**KIAA0930 (Uncharacterized protein), Sus scrofa**

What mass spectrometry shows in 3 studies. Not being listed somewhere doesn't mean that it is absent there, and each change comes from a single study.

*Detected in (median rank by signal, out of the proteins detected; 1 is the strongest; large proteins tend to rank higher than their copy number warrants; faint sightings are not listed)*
- pancreatic ductal organoids	rank 710 of 8300 (1 study)
- sperm	rank 780 of 1700 (1 study)

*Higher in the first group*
- 240 days vs 60 days of age, in backfat of Ningxiang barrow pigs: 1.5× (n=3)